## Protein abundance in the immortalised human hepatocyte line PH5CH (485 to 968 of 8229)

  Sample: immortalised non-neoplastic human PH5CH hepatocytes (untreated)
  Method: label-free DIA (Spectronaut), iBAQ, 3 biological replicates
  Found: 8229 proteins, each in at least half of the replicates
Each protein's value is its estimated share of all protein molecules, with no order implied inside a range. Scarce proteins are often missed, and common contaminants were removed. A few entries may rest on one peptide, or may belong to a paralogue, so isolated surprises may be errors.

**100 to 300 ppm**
  Alanine--tRNA ligase, cytoplasmic (AARS1)
  ATP-binding cassette sub-family B member 6 (ABCB6)
  ATP-binding cassette sub-family E member 1 (ABCE1)
  ATP-binding cassette sub-family F member 1 (ABCF1)
  Costars family protein ABRACL (ABRACL)
  Very long-chain specific acyl-CoA dehydrogenase, mitochondrial (ACADVL)
  Acetyl-CoA acetyltransferase, mitochondrial (ACAT1)
  Cytoplasmic aconitate hydratase (ACO1)
  Aconitate hydratase, mitochondrial (ACO2)
  Cytosolic acyl coenzyme A thioester hydrolase (ACOT7)
  Low molecular weight phosphotyrosine protein phosphatase (ACP1)
  Alpha-centractin (ACTR1A)
  Alcohol dehydrogenase class-3 (ADH5)
  Adipose-secreted signaling protein (ADISSP)
  Proteasomal ubiquitin receptor ADRM1 (ADRM1)
  Adenylosuccinate synthetase isozyme 2 (ADSS2)
  Neuroblast differentiation-associated protein AHNAK (AHNAK)
  Apoptosis-inducing factor 1, mitochondrial (AIFM1)
  Aminoacyl tRNA synthase complex-interacting multifunctional protein 1 (AIMP1)
  AH receptor-interacting protein (AIP)
  Adenylate kinase isoenzyme 1 (AK1)
  Adenylate kinase 2, mitochondrial (AK2)
  Delta-1-pyrroline-5-carboxylate synthase (ALDH18A1)
  Alpha-aminoadipic semialdehyde dehydrogenase (ALDH7A1)
  Fructose-bisphosphate aldolase C (ALDOC)
  Acidic leucine-rich nuclear phosphoprotein 32 family member E (ANP32E)
  Annexin A4 (ANXA4)
  Annexin A7 (ANXA7)
  AP-1 complex subunit mu-1 (AP1M1)
  AP-2 complex subunit beta (AP2B1)
  AP-2 complex subunit mu (AP2M1)
  DNA repair nuclease/redox regulator APEX1 (APEX1)
  Apoptosis inhibitor 5 (API5)
  Adipocyte plasma membrane-associated protein (APMAP)
  Coatomer subunit delta (ARCN1)
  ADP-ribosylation factor 4 (ARF4)
  ADP-ribosylation factor-like protein 3 (ARL3)
  Actin-related protein 2/3 complex subunit 1B (ARPC1B)
  Actin-related protein 2/3 complex subunit 2 (ARPC2)
  Actin-related protein 2/3 complex subunit 5 (ARPC5)
  ATPase family AAA domain-containing protein 3A (ATAD3A)
  Sodium/potassium-transporting ATPase subunit beta-3 (ATP1B3)
  Sarcoplasmic/endoplasmic reticulum calcium ATPase 2 (ATP2A2)
  ATP synthase F(1) complex subunit gamma, mitochondrial (ATP5F1C)
  ATP synthase F(1) complex subunit delta, mitochondrial (ATP5F1D)
  Large proline-rich protein BAG6 (BAG6)
  Brain acid soluble protein 1 (BASP1)
  Bromodomain adjacent to zinc finger domain protein 1A (BAZ1A)
  B-cell receptor-associated protein 31 (BCAP31)
  Biliverdin reductase A (BLVRA)
  Basigin (BSG)
  Transcription factor BTF3 (BTF3)
  eIF5-mimic protein 2 (BZW1)
  eIF5-mimic protein 1 (BZW2)
  Cullin-associated NEDD8-dissociated protein 1 (CAND1)
  Macrophage-capping protein (CAPG)
  F-actin-capping protein subunit alpha-2 (CAPZA2)
  Calcium-regulated heat-stable protein 1 (CARHSP1)
  Calpastatin (CAST)
  Caveolin-1 (CAV1)
  Caveolae-associated protein 1 (CAVIN1)
  Core-binding factor subunit beta (CBFB)
  Carbonyl reductase [NADPH] 3 (CBR3)
  Chromobox protein homolog 5 (CBX5)
  Coiled-coil domain-containing protein 124 (CCDC124)
  Cell division control protein 42 homolog (CDC42)
  Cell division cycle 5-like protein (CDC5L)
  Cyclin-dependent kinase 1 (CDK1)
  Cyclin-dependent kinase 2 (CDK2)
  Cyclin-dependent kinase inhibitor 2A (CDKN2A)
  Cofilin-2 (CFL2)
  Coiled-coil-helix-coiled-coil-helix domain-containing protein 2 (CHCHD2)
  MICOS complex subunit MIC19 (CHCHD3)
  Protein cholesin (CHLSN)
  Charged multivesicular body protein 4b (CHMP4B)
  Chromatin accessibility complex protein 1 (CHRAC1)
  Chromatin target of PRMT1 protein (CHTOP)
  Cytoskeleton-associated protein 4 (CKAP4)
  Chloride intracellular channel protein 4 (CLIC4)
  Clathrin light chain A (CLTA)
  Clathrin light chain B (CLTB)
  UMP-CMP kinase (CMPK1)
  Cytosolic non-specific dipeptidase (CNDP2)
  Protein canopy homolog 2 (CNPY2)
  Procollagen galactosyltransferase 1 (COLGALT1)
  Coatomer subunit alpha (COPA)
  Coatomer subunit epsilon (COPE)
  COP9 signalosome complex subunit 8 (COPS8)
  Coatomer subunit zeta-1 (COPZ1)
  Ubiquinone biosynthesis monooxygenase COQ6, mitochondrial (COQ6)
  Coronin-1B (CORO1B)
  Coronin-1C (CORO1C)
  Cleavage and polyadenylation specificity factor subunit 6 (CPSF6)
  Cyclic AMP-responsive element-binding protein 1 (CREB1)
  Cysteine-rich protein 2 (CRIP2)
  Crk-like protein (CRKL)
  Cold shock domain-containing protein E1 (CSDE1)
  Casein kinase II subunit alpha (CSNK2A1)
  Casein kinase II subunit beta (CSNK2B)
  Cysteine and glycine-rich protein 1 (CSRP1)
  Catenin alpha-1 (CTNNA1)
  Cytochrome b5 (CYB5A)
  NADH-cytochrome b5 reductase 3 (CYB5R3)
  Cytochrome c1, heme protein, mitochondrial (CYC1)
  Dolichyl-diphosphooligosaccharide--protein glycosyltransferase subunit DAD1 (DAD1)
  Aspartate--tRNA ligase, cytoplasmic (DARS1)
  DAZ-associated protein 1 (DAZAP1)
  Drebrin (DBN1)
  Drebrin-like protein (DBNL)
  Dynactin subunit 2 (DCTN2)
  dCTP pyrophosphatase 1 (DCTPP1)
  DNA damage-binding protein 1 (DDB1)
  Dolichyl-diphosphooligosaccharide--protein glycosyltransferase 48 kDa subunit (DDOST)
  D-dopachrome decarboxylase (DDT)
  ATP-dependent RNA helicase DDX1 (DDX1)
  Probable ATP-dependent RNA helicase DDX6 (DDX6)
  ATP-dependent RNA helicase DHX15 (DHX15)
  Dihydrolipoyl dehydrogenase, mitochondrial (DLD)
  Dihydrolipoyllysine-residue succinyltransferase component of 2-oxoglutarate dehydrogenase complex, mitochondrial (DLST)
  DnaJ homolog subfamily A member 1 (DNAJA1)
  DnaJ homolog subfamily C member 15 (DNAJC15)
  DnaJ homolog subfamily C member 8 (DNAJC8)
  DnaJ homolog subfamily C member 9 (DNAJC9)
  Dynamin-2 (DNM2)
  Dihydropyrimidinase-related protein 2 (DPYSL2)
  Dihydropyrimidinase-related protein 3 (DPYSL3)
  Protein Dr1 (DR1)
  Dr1-associated corepressor (DRAP1)
  Developmentally-regulated GTP-binding protein 1 (DRG1)
  Thymidylate kinase (DTYMK)
  Cytoplasmic dynein 1 heavy chain 1 (DYNC1H1)
  Dynein light chain 1, cytoplasmic (DYNLL1)
  Dynein light chain roadblock-type 2 (DYNLRB2)
  Probable rRNA-processing protein EBP2 (EBNA1BP2)
  3-beta-hydroxysteroid-Delta(8),Delta(7)-isomerase (EBP)
  Enoyl-CoA hydratase, mitochondrial (ECHS1)
  Elongation factor 1-alpha 2 (EEF1A2)
  EF-hand domain-containing protein D2 (EFHD2)
  EH domain-containing protein 3 (EHD3)
  Eukaryotic translation initiation factor 1 (EIF1)
  Probable RNA-binding protein EIF1AD (EIF1AD)
  Eukaryotic translation initiation factor 1A, X-chromosomal (EIF1AX)
  Eukaryotic translation initiation factor 2A (EIF2A)
  Eukaryotic translation initiation factor 3 subunit C (EIF3C)
  Eukaryotic translation initiation factor 3 subunit D (EIF3D)
  Eukaryotic translation initiation factor 3 subunit E (EIF3E)
  Eukaryotic translation initiation factor 3 subunit H (EIF3H)
  Eukaryotic translation initiation factor 3 subunit I (EIF3I)
  Eukaryotic translation initiation factor 3 subunit J (EIF3J)
  Eukaryotic translation initiation factor 3 subunit K (EIF3K)
  Eukaryotic translation initiation factor 3 subunit L (EIF3L)
  Eukaryotic initiation factor 4A-II (EIF4A2)
  Eukaryotic translation initiation factor 4E (EIF4E)
  Eukaryotic translation initiation factor 4 gamma 1 (EIF4G1)
  Eukaryotic translation initiation factor 4 gamma 2 (EIF4G2)
  Eukaryotic translation initiation factor 5 (EIF5)
  Elongin-B (ELOB)
  Emerin (EMD)
  Protein enabled homolog (ENAH)
  Alpha-endosulfine (ENSA)
  Bifunctional glutamate/proline--tRNA ligase (EPRS1)
  S-formylglutathione hydrolase (ESD)
  Extended synaptotagmin-1 (ESYT1)
  Eukaryotic peptide chain release factor subunit 1 (ETF1)
  Electron transfer flavoprotein subunit alpha, mitochondrial (ETFA)
  RNA-binding protein EWS (EWSR1)
  rRNA 2'-O-methyltransferase fibrillarin (FBL)
  Farnesyl pyrophosphate synthase (FDPS)
  Fumarate hydratase, mitochondrial (FH)
  Peptidyl-prolyl cis-trans isomerase FKBP2 (FKBP2)
  Ras GTPase-activating protein-binding protein 2 (G3BP2)
  Glycine--tRNA ligase (GARS1)
  Trifunctional purine biosynthetic protein adenosine-3 (GART)
  Gem-associated protein 2 (GEMIN2)
  ATPase GET3 (GET3)
  Gamma-glutamylcyclotransferase (GGCT)
  PDZ domain-containing protein GIPC1 (GIPC1)
  Glyoxalase domain-containing protein 4 (GLOD4)
  Glutaredoxin-3 (GLRX3)
  Glutamate dehydrogenase 1, mitochondrial (GLUD1)
  GMP synthase [glutamine-hydrolyzing] (GMPS)
  Guanine nucleotide-binding protein G(I)/G(S)/G(T) subunit beta-2 (GNB2)
  Glucosamine-6-phosphate deaminase 2 (GNPDA2)
  Aspartate aminotransferase, cytoplasmic (GOT1)
  Growth factor receptor-bound protein 2 (GRB2)
  GrpE protein homolog 1, mitochondrial (GRPEL1)
  Eukaryotic peptide chain release factor GTP-binding subunit ERF3A (GSPT1)
  Glutathione synthetase (GSS)
  General transcription factor II-I (GTF2I)
  Histone H1.3 (H1-3)
  Histone H2A type 2-B (H2AC21)
  Hydroxyacyl-coenzyme A dehydrogenase, mitochondrial (HADH)
  Trifunctional enzyme subunit alpha, mitochondrial (HADHA)
  Trifunctional enzyme subunit beta, mitochondrial (HADHB)
  Histidine--tRNA ligase, cytoplasmic (HARS1)
  Hepatoma-derived growth factor (HDGF)
  Vigilin (HDLBP)
  Huntingtin-interacting protein 1-related protein (HIP1R)
  Hexokinase-1 (HK1)
  HLA class I histocompatibility antigen, A alpha chain (HLA-A)
  Hydroxymethylglutaryl-CoA synthase, cytoplasmic (HMGCS1)
  Heterogeneous nuclear ribonucleoprotein A0 (HNRNPA0)
  Heterogeneous nuclear ribonucleoprotein R (HNRNPR)
  Heterogeneous nuclear ribonucleoprotein U-like protein 2 (HNRNPUL2)
  Hypoxia up-regulated protein 1 (HYOU1)
  Intercellular adhesion molecule 1 (ICAM1)
  Isocitrate dehydrogenase [NADP] cytoplasmic (IDH1)
  Isocitrate dehydrogenase [NADP], mitochondrial (IDH2)
  Insulin-like growth factor 2 mRNA-binding protein 3 (IGF2BP3)
  Scaffold protein ILK (ILK)
  MICOS complex subunit MIC60 (IMMT)
  Importin-5 (IPO5)
  Importin-7 (IPO7)
  Ras GTPase-activating-like protein IQGAP1 (IQGAP1)
  Inosine triphosphate pyrophosphatase (ITPA)
  Jupiter microtubule associated homolog 1 (JPT1)
  Lysine--tRNA ligase (KARS1)
  Alpha-ketoglutarate dehydrogenase component 4 (KGD4)
  Kinesin-1 heavy chain (KIF5B)
  GTPase KRas (KRAS)
  Lysosome-associated membrane glycoprotein 1 (LAMP1)
  Cytosol aminopeptidase (LAP3)
  Galectin-3 (LGALS3)
  Leucine-rich PPR motif-containing protein, mitochondrial (LRPPRC)
  Leucine-rich repeat-containing protein 47 (LRRC47)
  U6 snRNA-associated Sm-like protein LSm2 (LSM2)
  U6 snRNA-associated Sm-like protein LSm4 (LSM4)
  U6 snRNA-associated Sm-like protein LSm6 (LSM6)
  U6 snRNA-associated Sm-like protein LSm7 (LSM7)
  U6 snRNA-associated Sm-like protein LSm8 (LSM8)
  Putative RNA-binding protein Luc7-like 2 (LUC7L2)
  Membrane-associated guanylate kinase, WW and PDZ domain-containing protein 3 (MAGI3)
  Protein mago nashi homolog 2 (MAGOHB)
  Microtubule-associated protein 1 light chain 3 alpha (MAP1LC3A)
  Microtubule-associated protein 4 (MAP4)
  Methionine--tRNA ligase, cytoplasmic (MARS1)
  DNA replication licensing factor MCM2 (MCM2)
  DNA replication licensing factor MCM3 (MCM3)
  DNA replication licensing factor MCM4 (MCM4)
  DNA replication licensing factor MCM5 (MCM5)
  DNA replication licensing factor MCM6 (MCM6)
  DNA replication licensing factor MCM7 (MCM7)
  Malignant T-cell-amplified sequence 1 (MCTS1)
  Large ribosomal subunit protein uL11m (MRPL11)
  Small ribosomal subunit protein mS23 (MRPS23)
  Small ribosomal subunit protein mS34 (MRPS34)
  Small ribosomal subunit protein uS7m (MRPS7)
  mRNA turnover protein 4 homolog (MRTO4)
  Cytochrome c oxidase subunit 2 (MT-CO2)
  Protein LYRIC (MTDH)
  Methenyltetrahydrofolate synthase domain-containing protein (MTHFSD)
  MYG1 exonuclease (MYG1)
  Myosin-10 (MYH10)
  Unconventional myosin-Ic (MYO1C)
  Myoferlin (MYOF)
  N-alpha-acetyltransferase 10 (NAA10)
  N-alpha-acetyltransferase 15, NatA auxiliary subunit (NAA15)
  N-alpha-acetyltransferase 50 (NAA50)
  N-acetylneuraminate-9-phosphate synthase (NANS)
  Asparagine--tRNA ligase, cytoplasmic (NARS1)
  Nuclear autoantigenic sperm protein (NASP)
  Neutral cholesterol ester hydrolase 1 (NCEH1)
  Cytochrome c oxidase subunit NDUFA4 (NDUFA4)
  NADH dehydrogenase [ubiquinone] 1 beta subcomplex subunit 10 (NDUFB10)
  Na(+)/H(+) exchange regulatory cofactor NHE-RF1 (NHERF1)
  Nicotinamide N-methyltransferase (NNMT)
  H/ACA ribonucleoprotein complex subunit 3 (NOP10)
  28S rRNA (cytosine(4447)-C(5))-methyltransferase (NOP2)
  Puromycin-sensitive aminopeptidase (NPEPPS)
  NSFL1 cofactor p47 (NSFL1C)
  Nuclear migration protein nudC (NUDC)
  Cleavage and polyadenylation specificity factor subunit 5 (NUDT21)
  ADP-sugar pyrophosphatase (NUDT5)
  Ornithine aminotransferase, mitochondrial (OAT)
  OCIA domain-containing protein 1 (OCIAD1)
  Obg-like ATPase 1 (OLA1)
  Ubiquitin thioesterase OTUB1 (OTUB1)
  Polyadenylate-binding protein 2 (PABPN1)
  Platelet-activating factor acetylhydrolase IB subunit beta (PAFAH1B1)
  Platelet-activating factor acetylhydrolase IB subunit alpha2 (PAFAH1B2)
  Platelet-activating factor acetylhydrolase IB subunit alpha1 (PAFAH1B3)
  Serine/threonine-protein kinase PAK 2 (PAK2)
  Palladin (PALLD)
  PRKC apoptosis WT1 regulator protein (PAWR)
  Protein-L-isoaspartate(D-aspartate) O-methyltransferase (PCMT1)
  PEST proteolytic signal-containing nuclear protein (PCNP)
  Programmed cell death protein 6 (PDCD6)
  Programmed cell death 6-interacting protein (PDCD6IP)
  Pyruvate dehydrogenase E1 component subunit beta, mitochondrial (PDHB)
  PDZ and LIM domain protein 5 (PDLIM5)
  Pyridoxal kinase (PDXK)
  Astrocytic phosphoprotein PEA-15 (PEA15)
  Phosphoribosylformylglycinamidine synthase (PFAS)
  Prefoldin subunit 1 (PFDN1)
  Prefoldin subunit 2 (PFDN2)
  Prefoldin subunit 4 (PFDN4)
  Profilin-2 (PFN2)
  Membrane-associated progesterone receptor component 2 (PGRMC2)
  D-3-phosphoglycerate dehydrogenase (PHGDH)
  Peptidyl-prolyl cis-trans isomerase NIMA-interacting 1 (PIN1)
  Phosphatidylinositol transfer protein beta isoform (PITPNB)
  Plectin (PLEC)
  Perilipin-3 (PLIN3)
  Procollagen-lysine,2-oxoglutarate 5-dioxygenase 2 (PLOD2)
  Proteolipid protein 2 (PLP2)
  Plastin-3 (PLS3)
  Pinin (PNN)
  Purine nucleoside phosphorylase (PNP)
  DNA polymerase epsilon subunit 3 (POLE3)
  NADPH--cytochrome P450 reductase (POR)
  Peptidyl-prolyl cis-trans isomerase F, mitochondrial (PPIF)
  Peptidyl-prolyl cis-trans isomerase-like 1 (PPIL1)
  Protein phosphatase 1G (PPM1G)
  Serine/threonine-protein phosphatase PP1-alpha catalytic subunit (PPP1CA)
  Serine/threonine-protein phosphatase PP1-gamma catalytic subunit (PPP1CC)
  Protein phosphatase 1 regulatory subunit 14B (PPP1R14B)
  Protein phosphatase inhibitor 2 (PPP1R2)
  Serine/threonine-protein phosphatase 2A catalytic subunit beta isoform (PPP2CB)
  Polyglutamine-binding protein 1 (PQBP1)
  Peroxiredoxin-4 (PRDX4)
  cAMP-dependent protein kinase type I-alpha regulatory subunit (PRKAR1A)
  DNA-dependent protein kinase catalytic subunit (PRKDC)
  Protein arginine N-methyltransferase 1 (PRMT1)
  Pre-mRNA-processing factor 19 (PRPF19)
  Ribose-phosphate pyrophosphokinase 2 (PRPS2)
  Proteasome subunit alpha type-2 (PSMA2)
  Proteasome subunit alpha type-3 (PSMA3)
  Proteasome subunit beta type-3 (PSMB3)
  Proteasome subunit beta type-4 (PSMB4)
  Proteasome subunit beta type-5 (PSMB5)
  Proteasome subunit beta type-7 (PSMB7)
  26S proteasome regulatory subunit 6B (PSMC4)
  26S proteasome regulatory subunit 8 (PSMC5)
  26S proteasome non-ATPase regulatory subunit 12 (PSMD12)
  26S proteasome non-ATPase regulatory subunit 13 (PSMD13)
  26S proteasome non-ATPase regulatory subunit 14 (PSMD14)
  26S proteasome non-ATPase regulatory subunit 2 (PSMD2)
  26S proteasome non-ATPase regulatory subunit 3 (PSMD3)
  26S proteasome non-ATPase regulatory subunit 4 (PSMD4)
  26S proteasome non-ATPase regulatory subunit 7 (PSMD7)
  26S proteasome non-ATPase regulatory subunit 9 (PSMD9)
  Proteasome activator complex subunit 2 (PSME2)
  Proteasome inhibitor PI31 subunit (PSMF1)
  Paraspeckle component 1 (PSPC1)
  Phosphoserine phosphatase (PSPH)
  Glycogen phosphorylase, brain form (PYGB)
  Glutamine--tRNA ligase (QARS1)
  Ras-related protein Rab-10 (RAB10)
  Ras-related protein Rab-14 (RAB14)
  Ras-related protein Rab-2A (RAB2A)
  Ras-related protein Rab-5A (RAB5A)
  Ras-related protein Rab-5C (RAB5C)
  Ras-related protein Rab-6A (RAB6A)
  Guanine nucleotide exchange factor MSS4 (RABIF)
  Ras-related protein Ral-B (RALB)
  RNA-binding protein Raly (RALY)
  Ran GTPase-activating protein 1 (RANGAP1)
  Arginine--tRNA ligase, cytoplasmic (RARS1)
  RNA-binding protein 3 (RBM3)
  RNA-binding protein 39 (RBM39)
  RNA-binding protein 4B (RBM4B)
  E3 ubiquitin-protein ligase RBX1 (RBX1)
  Regulator of chromosome condensation (RCC1)
  Protein RCC2 (RCC2)
  Reticulocalbin-1 (RCN1)
  Replication factor C subunit 4 (RFC4)
  GTP-binding protein Rheb (RHEB)
  Ribonuclease inhibitor (RNH1)
  RNA-binding protein with serine-rich domain 1 (RNPS1)
  Replication protein A 14 kDa subunit (RPA3)
  Large ribosomal subunit protein eL43 (RPL37A)
  Dolichyl-diphosphooligosaccharide--protein glycosyltransferase subunit 2 (RPN2)
  Ribosomal L1 domain-containing protein 1 (RSL1D1)
  Ras suppressor protein 1 (RSU1)
  RNA-splicing ligase RtcB homolog (RTCB)
  Reticulon-4 (RTN4)
  RNA transcription, translation and transport factor protein (RTRAF)
  Histone deacetylase complex subunit SAP18 (SAP18)
  Serine--tRNA ligase, cytoplasmic (SARS1)
  Secernin-1 (SCRN1)
  Syntenin-1 (SDCBP)
  Succinate dehydrogenase [ubiquinone] iron-sulfur subunit, mitochondrial (SDHB)
  Vesicle-trafficking protein SEC22b (SEC22B)
  Protein transport protein Sec61 subunit gamma (SEC61G)
  Septin-11 (SEPTIN11)
  Septin-7 (SEPTIN7)
  Septin-9 (SEPTIN9)
  Serpin B6 (SERPINB6)
  Splicing factor 3A subunit 1 (SF3A1)
  Splicing factor 3A subunit 3 (SF3A3)
  Splicing factor 3B subunit 1 (SF3B1)
  Splicing factor 3B subunit 2 (SF3B2)
  Splicing factor 3B subunit 3 (SF3B3)
  Splicing factor 3B subunit 6 (SF3B6)
  Sideroflexin-1 (SFXN1)
  Small glutamine-rich tetratricopeptide repeat-containing protein alpha (SGTA)
  Endophilin-A2 (SH3GL1)
  S-phase kinase-associated protein 1 (SKP1)
  Mitochondrial 2-oxoglutarate/malate carrier protein (SLC25A11)
  Mitochondrial adenyl nucleotide antiporter SLC25A24 (SLC25A24)
  ADP/ATP translocase 3 (SLC25A6)
  Large neutral amino acids transporter small subunit 1 (SLC7A5)
  U1 small nuclear ribonucleoprotein A (SNRPA)
  U2 small nuclear ribonucleoprotein A' (SNRPA1)
  Small nuclear ribonucleoprotein-associated proteins B and B' (SNRPB)
  NHP2-like protein 1 (SNU13)
  Sorting nexin-12 (SNX12)
  Sorting nexin-3 (SNX3)
  Superoxide dismutase [Mn], mitochondrial (SOD2)
  Spectrin alpha chain, non-erythrocytic 1 (SPTAN1)
  Spectrin beta chain, non-erythrocytic 1 (SPTBN1)
  Sorcin (SRI)
  Spermidine synthase (SRM)
  Serine/arginine-rich splicing factor 10 (SRSF10)
  Serine/arginine-rich splicing factor 11 (SRSF11)
  Serine/arginine-rich splicing factor 9 (SRSF9)
  Lupus La protein (SSB)
  Translocon-associated protein subunit alpha (SSR1)
  Translocon-associated protein subunit delta (SSR4)
  FACT complex subunit SSRP1 (SSRP1)
  Signal transducer and activator of transcription 1-alpha/beta (STAT1)
  Double-stranded RNA-binding protein Staufen homolog 1 (STAU1)
  Stomatin-like protein 2, mitochondrial (STOML2)
  Serine-threonine kinase receptor-associated protein (STRAP)
  Protein SGT1 homolog (SUGT1)
  Sulfotransferase 1A1 (SULT1A1)
  Small ubiquitin-related modifier 1 (SUMO1)
  FACT complex subunit SPT16 (SUPT16H)
  Transgelin (TAGLN)
  TAR DNA-binding protein 43 (TARDBP)
  Tubulin-folding cofactor B (TBCB)
  Testin (TES)
  Transcription factor A, mitochondrial (TFAM)
  Protein TFG (TFG)
  Protein-glutamine gamma-glutamyltransferase 2 (TGM2)
  Thrombospondin-1 (THBS1)
  Mitochondrial import inner membrane translocase subunit TIM44 (TIMM44)
  Thymidine kinase, cytosolic (TK1)
  Talin-1 (TLN1)
  Transmembrane emp24 domain-containing protein 10 (TMED10)
  Voltage-gated monoatomic cation channel TMEM109 (TMEM109)
  Tropomodulin-3 (TMOD3)
  Thioredoxin-related transmembrane protein 1 (TMX1)
  Transportin-1 (TNPO1)
  Mitochondrial import receptor subunit TOM22 homolog (TOMM22)
  Mitochondrial import receptor subunit TOM34 (TOMM34)
  DNA topoisomerase 1 (TOP1)
  Cellular tumor antigen p53 (TP53)
  Transformer-2 protein homolog beta (TRA2B)
  Heat shock protein 75 kDa, mitochondrial (TRAP1)
  Telomerase RNA component interacting RNase (TRIR)
  Multifunctional methyltransferase subunit TRM112-like protein (TRMT112)
  Translin (TSN)
  Thioredoxin domain-containing protein 12 (TXNDC12)
  Thioredoxin-like protein 1 (TXNL1)
  Splicing factor U2AF 35 kDa subunit (U2AF1)
  U2 snRNP-associated SURP motif-containing protein (U2SURP)
  Ubiquitin-associated protein 2-like (UBAP2L)
  Ubiquitin-conjugating enzyme E2 K (UBE2K)
  NEDD8-conjugating enzyme Ubc12 (UBE2M)
  Ubiquitin-conjugating enzyme E2 variant 2 (UBE2V2)
  Ubiquitin-like protein 5 (UBL5)
  Ubiquilin-1 (UBQLN1)
  UBX domain-containing protein 1 (UBXN1)
  Uridine-cytidine kinase 2 (UCK2)
  Ubiquitin recognition factor in ER-associated degradation protein 1 (UFD1)
  Ubiquitin-fold modifier 1 (UFM1)
  UDP-glucose 6-dehydrogenase (UGDH)
  Regulator of nonsense transcripts 1 (UPF1)
  Cytochrome b-c1 complex subunit 7 (UQCRB)
  Cytochrome b-c1 complex subunit 1, mitochondrial (UQCRC1)
  Cytochrome b-c1 complex subunit 2, mitochondrial (UQCRC2)
  Cytochrome b-c1 complex subunit Rieske, mitochondrial (UQCRFS1)
  Ubiquitin carboxyl-terminal hydrolase 5 (USP5)
  Vesicle-associated membrane protein-associated protein B/C (VAPB)
  Valine--tRNA ligase (VARS1)
  Non-selective voltage-gated ion channel VDAC3 (VDAC3)
  Vacuolar protein sorting-associated protein 26A (VPS26A)
  Vacuolar protein sorting-associated protein VTA1 homolog (VTA1)
  Synaptobrevin homolog YKT6 (YKT6)
  Zinc finger protein 706 (ZNF706)

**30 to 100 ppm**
  Charged multivesicular body protein 5 (CHMP5)
  Dipeptidyl peptidase 3 (DPP3)
  Transmembrane protein 43 (TMEM43)